**Rattus norvegicus Apoptosis-inducing factor 1, mitochondrial (Aifm1)**

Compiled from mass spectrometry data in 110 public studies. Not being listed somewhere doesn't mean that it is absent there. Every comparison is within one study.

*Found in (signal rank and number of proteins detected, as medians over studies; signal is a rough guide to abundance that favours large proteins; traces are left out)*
* left ventricle	no. 170 of 5400 (1 study)
* kidney tubules	no. 210 of 5900 (1 study)
* right atrium	no. 240 of 5700 (1 study)
* right ventricle	no. 180 of 3200 (2 studies, 180 to 190)
* left atrium	no. 280 of 5600 (1 study)
* heart ventricle	no. 190 of 2100 (1 study)
* neurointermediate lobe of pituitary	no. 370 of 7400 (2 studies, 360 to 370)
* heart left ventricle	no. 260 of 3300 (5 studies, 75 to 340)
* liver	no. 290 of 3000 (14 studies, middle half 270 to 390)
* glomerulus	no. 410 of 6200 (1 study)
* heart	no. 250 of 2100 (14 studies, middle half 170 to 300)
* kidney	no. 370 of 4000 (6 studies, 250 to 420)
* R28 cells	no. 380 of 4200 (1 study)
* cardiomyocyte-neuron co-culture	no. 300 of 2500 (1 study)
* Sertoli cells	no. 420 of 4400 (1 study)
* atrial cardiomyocytes	no. 470 of 4400 (1 study)
* cardiomyocytes	no. 470 of 3500 (4 studies, 250 to 940)
* prostate	no. 560 of 3900 (1 study)
* ovary	no. 480 of 2400 (1 study)
* primary hepatocytes	no. 460 of 2200 (1 study)
* INS-1 cells	no. 710 of 5000 (1 study)
* muscle	no. 390 of 1400 (1 study)
* biotube graft	no. 410 of 1600 (1 study)
* heart primordium	no. 890 of 7200 (1 study)
* primitive heart tube	no. 900 of 7100 (1 study)
* cerebellum molecular layer	no. 820 of 5100 (1 study)
* skeletal muscle	no. 590 of 2600 (2 studies, 580 to 600)
* plantaris muscle	no. 390 of 1100 (1 study)
* cerebellar white matter	no. 840 of 4900 (1 study)
* PC12 cells	no. 730 of 3600 (1 study)
* nucleus accumbens	no. 1000 of 5900 (2 studies)
* bone marrow mesenchymal stromal cells	no. 1200 of 7300 (1 study)
* lateral septum	no. 890 of 3800 (1 study)
* submandibular gland	no. 990 of 4700 (1 study)
* NR8383 cells	no. 910 of 3700 (2 studies, 900 to 930)
* INS-1 832/13 cells	no. 880 of 3200 (1 study)
* tibialis anterior muscle	no. 400 of 640 (1 study)
* spinal cord	no. 1200 of 5500 (4 studies, 870 to 1900)
* colon	no. 700 of 1800 (1 study)
* INS-1E cells	no. 1300 of 6300 (2 studies, 1200 to 1400)
* cultured neuronal cells	no. 1300 of 6300 (1 study)
* lung	no. 1200 of 5100 (3 studies, 1200 to 1400)
* hippocampus	no. 1300 of 4600 (8 studies, middle half 1100 to 1600)
* cardiac fibroblasts	no. 980 of 2800 (1 study)
* spermatocytes	no. 1200 of 4300 (1 study)
* astrocytes	no. 1200 of 3700 (1 study)
* cochlea	no. 870 of 2000 (1 study)
* spinal dorsal horn	no. 790 of 1700 (1 study)
* cortical neurons	no. 1300 of 4700 (1 study)
* medial amygdala	no. 1400 of 4500 (1 study)
* testis	no. 1200 of 3000 (4 studies, 930 to 1300)
* neocortex	no. 1300 of 3300 (1 study)
* NR8383 macrophages	no. 840 of 1300 (1 study)
* blood	no. 880 of 1400 (1 study)
* brain	no. 1400 of 3200 (9 studies, middle half 1200 to 1500)
* spleen	no. 1300 of 2600 (1 study)
* frontal cortex	no. 2000 of 5800 (2 studies, 1500 to 2400)
* medial prefrontal cortex	no. 1700 of 4500 (1 study)
* cerebral cortex	no. 1600 of 3900 (1 study)
* spermatids	no. 1700 of 4200 (1 study)
* thymus	no. 1700 of 3800 (1 study)
* RCS cells	no. 1600 of 3400 (1 study)
* oligodendrocyte precursor cells	no. 2000 of 3400 (1 study)
* trigeminal ganglion	no. 2400 of 4800 (1 study)

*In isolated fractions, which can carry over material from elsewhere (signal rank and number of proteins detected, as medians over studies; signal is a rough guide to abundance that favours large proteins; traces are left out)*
* right ventricle, mitochondria	no. 81 of 2500 (1 study)
* kidney, mitochondria	no. 60 of 810 (1 study)
* heart, mitochondria	no. 68 of 790 (1 study)
* L6 myoblasts, membranes	no. 340 of 6200 (1 study)
* INS-1E cells, membranes	no. 680 of 9300 (1 study)
* liver, microsomes	no. 590 of 5400 (1 study)
* cultured neurons, membranes	no. 510 of 2300 (1 study)
* cardiomyocytes, membranes and myofilaments	no. 410 of 1500 (1 study)
* hippocampus, synaptosomes	no. 520 of 2100 (1 study)
* hippocampus, synaptoneurosomes	no. 710 of 3800 (1 study)
* frontal cortex, synaptosomes	no. 1100 of 6700 (1 study)
* INS-1E cells, nucleus	no. 1400 of 9300 (1 study)

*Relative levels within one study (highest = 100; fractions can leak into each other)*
* left ventricle 100, right ventricle 92, right atrium 48, left atrium 39
* liver 100, heart 99, kidney 81, skeletal muscle 32, down to lung 7
* kidney 100, skeletal muscle 28, testis 15, lung 11
* liver 100, kidney 99, brain 25, testis 24
* fractions of INS-1E cells: membranes 100, nucleus 58, whole 42, cytoplasm 3

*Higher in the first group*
* angiotumoroid (tumor cells plus microvascular fragments) vs microvascular fragment spheroid [angiotumoroids of primary rat breast tumor cells co-cultured with adipose-derived microvascular fragments in low-attachment culture vs spheroids of rat adipose-derived microvascular fragments grown in low-attachment culture]: 1.5x (n=4)

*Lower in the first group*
* Tbx18 transduction vs GFP transduction [neonatal rat ventricular myocytes in culture]: 1.5x (n=5)

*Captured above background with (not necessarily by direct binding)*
* PDE2A2-mCherry pull-down vs mCherry alone [RFP-Trap pull-downs from neonatal rat ventricular myocytes]: 2.6x (n=3)
* PDE3A1-mCherry pull-down vs mCherry alone [RFP-Trap pull-downs from neonatal rat ventricular myocytes]: 2x (n=3)

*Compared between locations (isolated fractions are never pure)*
* brain vs liver [Rattus norvegicus]: 3.8x lower (n=3)
* cardiac fibroblasts vs cardiomyocytes [Rattus norvegicus]: 2.1x lower (n=3)
* cytoplasm vs total lysate [Rattus norvegicus INS-1E cells]: 21x lower (n=3)
* membrane fraction vs total lysate [Rattus norvegicus INS-1E cells]: 1.9x higher (n=3)
* kidney vs lung [Rattus norvegicus]: 13x higher (n=8, technical repeats)
* tubules vs glomeruli, after ex vivo perifusion [Rattus norvegicus]: 3.1x higher (n=3)
* left atrium vs left ventricle [heart tissue of rats]: 2.5x lower (n=3)
* liver vs brain [Rattus norvegicus]: 8.5x higher (n=8, technical repeats)
* lung vs kidney [Rattus norvegicus]: 9.4x lower (n=4)
* right atrium vs right ventricle [heart tissue of rats]: 1.9x lower (n=3)
* skeletal muscle vs heart [Rattus norvegicus]: 2.6x lower (n=8, technical repeats)
* leg muscle vs kidney [Rattus norvegicus]: 3.2x lower (n=4)
* testis vs liver, both fresh frozen [Rattus norvegicus]: 3.6x lower (n=4)
* testis vs kidney [Rattus norvegicus]: 6.6x lower (n=4)
* testis vs liver [Rattus norvegicus]: 3.9x lower (n=3)